## Venom proteome of the snouted cobra (Naja annulifera)

Whole venom pooled from several snouted cobras, a non-spitting southern African cobra, was digested and analysed by label-free LC-MS/MS without a separation step beforehand. Identifications come from a database of all snake proteins, so names such as cytotoxin 1 or short neurotoxin 4 denote the best-matching homologue from a related species.

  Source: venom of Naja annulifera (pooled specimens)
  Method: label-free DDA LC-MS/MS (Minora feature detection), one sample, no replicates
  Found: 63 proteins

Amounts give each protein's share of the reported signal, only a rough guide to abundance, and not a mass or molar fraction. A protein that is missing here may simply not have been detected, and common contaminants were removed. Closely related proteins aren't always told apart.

id,protein,abundance (ppm)
P01456,Cytotoxin 1,600000
P01462,Cytotoxin 2,210000
P01421,Short neurotoxin 4,57000
P62394,Cytotoxin 11,21000
P01461,Cytotoxin 4,19000
P01453,Cytotoxin 10,15000
P01400,Weak toxin S4C11,9400
P01454,Cytotoxin 9,7500
P01463,Cytotoxin 2,5300
P00986,Kunitz-type serine protease inhibitor 2,5100
A0A8C6Y1Y2,ShKT domain-containing protein,4700
P01390,Long neurotoxin 1,4000
P25678,Weak toxin CM-2a,4000
Q7T1K6,Cysteine-rich venom protein natrin-1,3500
P61899,Venom nerve growth factor,2900
Q9PVK7,Zinc metalloproteinase-disintegrin-like cobrin,2900
P68418,Short neurotoxin 1,2200
P01458,Cytotoxin 3,2100
P01399,Weak toxin CM-13b,2100
Q5YF89,Venom nerve growth factor 2,1900
P0DL15,Cysteine-rich venom protein annuliferin-b,1900
A0A8C6XIZ9,Uncharacterized protein,1700
P01401,Weak toxin CM-11,1600
P82885,Thaicobrin,1400
Q9W717,Neurotoxin-like protein NTL2,1300
P01470,Cytotoxin 3,1200
P01415,Weak toxin CM-2,1000
A0A8C7E3T9,SCP domain-containing protein,670
Q91132,Cobra venom factor,630
P0DUG4,Phospholipase A2 TI-Nh,560
A0A8C6V9N4,L-amino-acid oxidase,490
A0A8C6X9A7,Endonuclease domain-containing 1 protein,450
A0A2D0TC04,Venom phosphodiesterase,380
TNFRSF11B,TNF receptor superfamily member 11b,270
P01455,Cytotoxin 1,270
A0A2I4HXH5,Snake venom 5'-nucleotidase,230
A0A8C6XFM5,Uncharacterized protein,220
P01388,Long neurotoxin 2,150
P83345,Cytotoxin sagitoxin,140
Q10749,Snake venom metalloproteinase-disintegrin-like mocarhagin,130
A0A8C7E0P1,phospholipase A2,120
D5LMJ3,Zinc metalloproteinase-disintegrin-like atrase-A,56
P00601,Acidic phospholipase A2 DE-III,48
A0A8C6XYH4,Glutathione peroxidase,47
P01442,Cytotoxin 2,45
P01451,Cytotoxin 1,45
D3TTC1,Zinc metalloproteinase-disintegrin-like kaouthiagin-like,40
A0A8C7DVT3,5'-nucleotidase,32
ACHE,Acetylcholinesterase (Cartwright blood group),28
P0DL16,Cysteine-rich venom protein mossambin,27
A0A8C6XEK1,Complement C3,21
A0A8C7E4H5,Complement C3,21
A0A8C7E4F1,Uncharacterized protein,19
A0A8C7DXB0,Complement C3,19
P29181,Weak neurotoxin 7,14
A0A8C6X343,UPAR/Ly6 domain-containing protein,10
IGF1,Insulin like growth factor 1,5.3
P86540,Cytotoxin 8,4.6
A0A8C6X8U0,Albumin domain-containing protein,2.7
A0A8C6VSX0,Ig-like domain-containing protein,1.2
MANF,Mesencephalic astrocyte derived neurotrophic factor,0.78
CBLIF,Cobalamin binding intrinsic factor,0.77
PKM,Pyruvate kinase M1/2,0.27

Cytotoxins of the three-finger toxin family make up most of the signal, with a short neurotoxin 4 homologue as the most abundant neurotoxin and long neurotoxins at lower levels. Phospholipase A2 enzymes are scarce, a feature typical of Uraeus cobras, and metalloproteinases such as cobrin occur only in small amounts.